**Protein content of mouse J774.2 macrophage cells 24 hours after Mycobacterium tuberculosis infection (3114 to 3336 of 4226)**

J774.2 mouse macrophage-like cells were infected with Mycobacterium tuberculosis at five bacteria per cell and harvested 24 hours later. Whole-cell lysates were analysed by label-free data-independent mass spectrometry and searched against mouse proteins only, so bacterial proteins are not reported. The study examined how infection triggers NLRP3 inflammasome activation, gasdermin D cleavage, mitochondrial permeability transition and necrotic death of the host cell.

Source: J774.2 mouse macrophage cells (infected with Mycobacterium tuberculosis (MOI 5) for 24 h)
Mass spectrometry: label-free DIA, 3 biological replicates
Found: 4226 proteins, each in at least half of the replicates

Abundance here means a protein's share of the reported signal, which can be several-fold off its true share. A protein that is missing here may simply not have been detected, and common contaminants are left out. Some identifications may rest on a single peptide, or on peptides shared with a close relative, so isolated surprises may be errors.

Symbol,Name,Amount (ppm)
Vta1,Vacuolar protein sorting-associated protein VTA1 homolog,22
Vps33a,Vacuolar protein sorting-associated protein 33A,22
Dctn6,Dynactin subunit 6,22
Papola,Poly(A) polymerase alpha,22
Gemin6,Gem-associated protein 6,22
Chd8,Chromodomain-helicase-DNA-binding protein 8,22
Arhgap10,Rho GTPase-activating protein 10,22
Gmpr,GMP reductase 1,22
Mrpl43,Large ribosomal subunit protein mL43,22
Gmeb1,Glucocorticoid modulatory element-binding protein 1,22
Noc3l,Nucleolar complex protein 3 homolog,22
Tbk1,Serine/threonine-protein kinase TBK1,22
Rex1bd,Required for excision 1-B domain-containing protein,22
Bak1,Bcl-2 homologous antagonist/killer,22
Rcl1,RNA 3'-terminal phosphate cyclase-like protein,22
Bag3,BAG family molecular chaperone regulator 3,22
Hs2st1,Heparan sulfate 2-O-sulfotransferase 1,22
Zc3hc1,Zinc finger C3HC-type protein 1,22
Mapk9,Mitogen-activated protein kinase 9,22
Xrn1,5'-3' exoribonuclease 1,22
Mcl1,Induced myeloid leukemia cell differentiation protein Mcl-1 homolog,22
Bcl2l1,Bcl-2-like protein 1,22
Ttc1,Tetratricopeptide repeat protein 1,22
Rrp9,U3 small nucleolar RNA-interacting protein 2,22
Sptlc2,Serine palmitoyltransferase 2,22
Pxn,Paxillin,22
Slc12a6,Solute carrier family 12 member 6,22
Ndufb8,"NADH dehydrogenase [ubiquinone] 1 beta subcomplex subunit 8, mitochondrial",22
Atl2,Atlastin-2,22
Clcc1,Chloride channel CLIC-like protein 1,22
Tmx2,Thioredoxin-related transmembrane protein 2,22
Ergic3,Endoplasmic reticulum-Golgi intermediate compartment protein 3,22
Ppm1a,Protein phosphatase 1A,22
Thtpa,Thiamine-triphosphatase,22
Cd81,CD81 antigen,22
Trim33,E3 ubiquitin-protein ligase TRIM33,22
Daglb,Diacylglycerol lipase-beta,22
Emc10,ER membrane protein complex subunit 10,22
Rfk,Riboflavin kinase,22
Speg,Striated muscle-specific serine/threonine-protein kinase,22
Tsr2,Pre-rRNA-processing protein TSR2 homolog,22
Mcat,"Malonyl-CoA-acyl carrier protein transacylase, mitochondrial",22
Mrpl50,Large ribosomal subunit protein mL50,22
Trmt11,tRNA (guanine(10)-N(2))-methyltransferase TRMT11,22
Kdm3b,Lysine-specific demethylase 3B,22
Washc2,WASH complex subunit 2,22
Akt1,RAC-alpha serine/threonine-protein kinase,22
Tor1a,Torsin-1A,22
Trip13,Pachytene checkpoint protein 2 homolog,22
Lrrc20,Leucine-rich repeat-containing protein 20,22
Leo1,RNA polymerase-associated protein LEO1,22
Aqr,RNA helicase aquarius,22
Pilra,Paired immunoglobulin-like type 2 receptor alpha,21
Mbd3,Methyl-CpG-binding domain protein 3,21
Afg2a,ATPase family gene 2 protein homolog A,21
Vrk2,Serine/threonine-protein kinase VRK2,21
Gtf3c4,General transcription factor 3C polypeptide 4,21
Rufy1,RUN and FYVE domain-containing protein 1,21
Htatsf1,17S U2 SnRNP complex component HTATSF1,21
Clec10a,C-type lectin domain family 10 member A,21
Ube2s,Ubiquitin-conjugating enzyme E2 S,21
Slc12a7,Solute carrier family 12 member 7,21
Clec12a,C-type lectin domain family 12 member A,21
Ikzf1,DNA-binding protein Ikaros,21
Sco2,"Protein SCO2 homolog, mitochondrial",21
Sun2,SUN domain-containing protein 2,21
Pum1,Pumilio homolog 1,21
Trmt61a,tRNA (adenine(58)-N(1))-methyltransferase catalytic subunit TRMT61A,21
Triap1,TP53-regulated inhibitor of apoptosis 1,21
Ccdc50,Coiled-coil domain-containing protein 50,21
Jmjd6,Bifunctional arginine demethylase and lysyl-hydroxylase JMJD6,21
Csnk1d,Casein kinase I isoform delta,21
Q3UE31,Uncharacterized protein KIAA0930 homolog,21
Ube2f,NEDD8-conjugating enzyme UBE2F,21
Rnf20,E3 ubiquitin-protein ligase BRE1A,21
Eml3,Echinoderm microtubule-associated protein-like 3,21
Rpp40,Ribonuclease P protein subunit p40,21
Fdx1,"Adrenodoxin, mitochondrial",21
Ctu1,Cytoplasmic tRNA 2-thiolation protein 1,21
Cirbp,Cold-inducible RNA-binding protein,21
Cdk5,Cyclin-dependent kinase 5,21
Mia2,Melanoma inhibitory activity protein 2,21
Cox15,Heme A synthase COX15,21
H2bc14/H2bc9/H2bc18/…,Histone H2B type 1-M,21
Gga2,ADP-ribosylation factor-binding protein GGA2,21
Acap2,"Arf-GAP with coiled-coil, ANK repeat and PH domain-containing protein 2",21
Mrpl40,Large ribosomal subunit protein mL40,21
Selenot,Thioredoxin reductase-like selenoprotein T,21
Nfyc,Nuclear transcription factor Y subunit gamma,21
Irf2bp1,Interferon regulatory factor 2-binding protein 1,21
Use1,Vesicle transport protein USE1,21
Chd1,Chromodomain-helicase-DNA-binding protein 1,21
Lpcat2,Lysophosphatidylcholine acyltransferase 2,21
FRRS1,Ferric-chelate reductase 1,21
Smad1,Mothers against decapentaplegic homolog 1,21
Mrpl20,Large ribosomal subunit protein bL20m,21
Coasy,Bifunctional coenzyme A synthase,21
Kif21b,Kinesin-like protein KIF21B,21
Fis1,Mitochondrial fission 1 protein,21
Mindy1,Ubiquitin carboxyl-terminal hydrolase MINDY-1,21
Ep300,Histone acetyltransferase p300,21
Utp11,Probable U3 small nucleolar RNA-associated protein 11,21
Prmt7,Protein arginine N-methyltransferase 7,21
Phf6,PHD finger protein 6,21
Trim21,E3 ubiquitin-protein ligase TRIM21,21
Etv6,Transcription factor ETV6,21
Lage3,EKC/KEOPS complex subunit Lage3,21
Maoa,Amine oxidase [flavin-containing] A,21
Gnl1,Guanine nucleotide-binding protein-like 1,20
Ldlrap1,Low density lipoprotein receptor adapter protein 1,20
Snx7,Sorting nexin-7,20
Ints7,Integrator complex subunit 7,20
Nrp2,Neuropilin-2,20
Cep43,Centrosomal protein 43,20
Map2k3,Dual specificity mitogen-activated protein kinase kinase 3,20
Cdkn2aip,CDKN2A-interacting protein,20
Spart,Spartin,20
Svil,Supervillin,20
Ciao2b,Cytosolic iron-sulfur assembly component 2B,20
Stx5,Syntaxin-5,20
Ints12,Integrator complex subunit 12,20
Rp2,Protein XRP2,20
Bles03,UPF0696 protein C11orf68 homolog,20
Exoc5,Exocyst complex component 5,20
Pacc1,Proton-activated chloride channel,20
Trappc6b,Trafficking protein particle complex subunit 6B,20
Rhob,Rho-related GTP-binding protein RhoB,20
Phactr4,Phosphatase and actin regulator 4,20
Rrp1,Ribosomal RNA processing protein 1 homolog A,20
Trafd1,TRAF-type zinc finger domain-containing protein 1,20
Rnaseh2b,Ribonuclease H2 subunit B,20
Cmtr1,Cap-specific mRNA (nucleoside-2'-O-)-methyltransferase 1,20
Tcf25,Ribosome quality control complex subunit TCF25,20
Gemin5,Gem-associated protein 5,20
Uri1,Unconventional prefoldin RPB5 interactor,20
Zw10,Centromere/kinetochore protein zw10 homolog,20
Vamp3,Vesicle-associated membrane protein 3,20
Slc25a32,Solute carrier family 25 member 32,20
Arpin,Arpin,20
Ccnh,Cyclin-H,20
Setd1a,Histone-lysine N-methyltransferase SETD1A,20
Mllt11,Protein AF1q,20
Fcgr4,Low affinity immunoglobulin gamma Fc region receptor III-A,20
Exoc8,Exocyst complex component 8,20
Orc5,Origin recognition complex subunit 5,20
Lat2,Linker for activation of T-cells family member 2,20
Wiz,Protein Wiz,20
Pdrg1,p53 and DNA damage-regulated protein 1,20
Znf330,Zinc finger protein 330,20
Ndrg3,Protein NDRG3,20
Polr3f,DNA-directed RNA polymerase III subunit RPC6,19
Milr1,Allergin-1,19
Chlsn,Cholesin,19
Vti1b,Vesicle transport through interaction with t-SNAREs homolog 1B,19
Pex19,Peroxisomal biogenesis factor 19,19
Dennd4b,DENN domain-containing protein 4B,19
Appl1,DCC-interacting protein 13-alpha,19
Ipo8,Importin-8,19
Mfap1a/Mfap1b,Microfibrillar-associated protein 1A,19
Snx17,Sorting nexin-17,19
Ubl4a,Ubiquitin-like protein 4A,19
Ube2h,Ubiquitin-conjugating enzyme E2 H,19
Anln,Anillin,19
Cpsf4,Cleavage and polyadenylation specificity factor subunit 4,19
Kif20a,Kinesin-like protein KIF20A,19
Nol12,Nucleolar protein 12,19
Vps53,Vacuolar protein sorting-associated protein 53 homolog,19
Golim4,Golgi integral membrane protein 4,19
Eif4e2,Eukaryotic translation initiation factor 4E type 2,19
Mcu,"Calcium uniporter protein, mitochondrial",19
Ninj1,Ninjurin-1,19
Usp18,Ubl carboxyl-terminal hydrolase 18,19
Srfbp1,Serum response factor-binding protein 1,19
Kiaa2013,Uncharacterized protein KIAA2013,19
Arf2,ADP-ribosylation factor 2,19
Ptpn2,Tyrosine-protein phosphatase non-receptor type 2,19
Mpi,Mannose-6-phosphate isomerase,19
Impact,Protein IMPACT,19
Ccnt1,Cyclin-T1,19
Zmiz1,Zinc finger MIZ domain-containing protein 1,19
Gsdme,Gasdermin-E,19
Runx1,Runt-related transcription factor 1,19
St3gal5,"Lactosylceramide alpha-2,3-sialyltransferase",19
Nosip,Nitric oxide synthase-interacting protein,19
Mrm3,"rRNA methyltransferase 3, mitochondrial",19
Hsdl1,Inactive hydroxysteroid dehydrogenase-like protein 1,19
Ppm1f,Protein phosphatase 1F,19
Mfsd1,Lysosomal dipeptide transporter MFSD1,19
Tmtc3,Protein O-mannosyl-transferase TMTC3,19
Nol11,Nucleolar protein 11,19
Bphl,Serine hydrolase BPHL,19
Fsaf1,40S small subunit processome assembly factor 1,19
Pex5,Peroxisomal targeting signal 1 receptor,19
Gys1,"Glycogen [starch] synthase, muscle",19
Lrch4,Leucine-rich repeat and calponin homology domain-containing protein 4,19
Iqsec1,IQ motif and SEC7 domain-containing protein 1,19
Dhx29,ATP-dependent RNA helicase DHX29,19
Dnttip1,Deoxynucleotidyltransferase terminal-interacting protein 1,19
Swi5,DNA repair protein SWI5 homolog,19
RO60,RNA-binding protein Ro60,19
Fundc1,FUN14 domain-containing protein 1,19
Cdk2ap1,Cyclin-dependent kinase 2-associated protein 1,18
Custos,Protein CUSTOS,18
Slc37a2,Glucose-6-phosphate exchanger SLC37A2,18
Psmg4,Proteasome assembly chaperone 4,18
Tax1bp3,Tax1-binding protein 3,18
Stat3,Signal transducer and activator of transcription 3,18
Gyg1,Glycogenin-1,18
Dhx33,ATP-dependent RNA helicase DHX33,18
Helb,DNA helicase B,18
Aifm2,Ferroptosis suppressor protein 1,18
Prp4k,Serine/threonine-protein kinase PRP4 homolog,18
Ormdl1/Ormdl2,ORM1-like protein 1,18
Tlk2,Serine/threonine-protein kinase tousled-like 2,18
Gtf2e1,General transcription factor IIE subunit 1,18
Tmed3,Transmembrane emp24 domain-containing protein 3,18
Cep170,Centrosomal protein of 170 kDa,18
Nrm,Nurim,18
Pnpo,Pyridoxine-5'-phosphate oxidase,18
Bsdc1,BSD domain-containing protein 1,18
Sra1,Steroid receptor RNA activator 1,18
Ctcf,Transcriptional repressor CTCF,18
Prpf38a,Pre-mRNA-splicing factor 38A,18